## pqsL (Probable FAD-dependent monooxygenase), Pseudomonas aeruginosa

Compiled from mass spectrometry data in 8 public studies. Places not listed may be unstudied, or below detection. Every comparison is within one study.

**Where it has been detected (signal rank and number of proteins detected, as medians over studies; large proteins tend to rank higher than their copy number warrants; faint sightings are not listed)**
cultured cells	no. 1500 of 3500 (6 studies, 490 to 2800)
cultured cells (Pseudomonas aeruginosa with Pseudomonas phage phiKZ)	no. 1600 of 3300 (1 study)
cultured cells (Pseudomonas aeruginosa with Pseudomonas phage WCHPA-P1)	no. 1900 of 3400 (1 study)

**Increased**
piperacillin (4 h) vs untreated 4 h control, in Pseudomonas aeruginosa clinical isolate LESB58 grown in cation-adjusted Mueller-Hinton broth: 1.6-fold (n=4)
nutrient-replete growth vs 48 h nitrogen starvation, in Pseudomonas aeruginosa UCBPP-PA14 cells in MOPS minimal medium: 9.8-fold (n=4)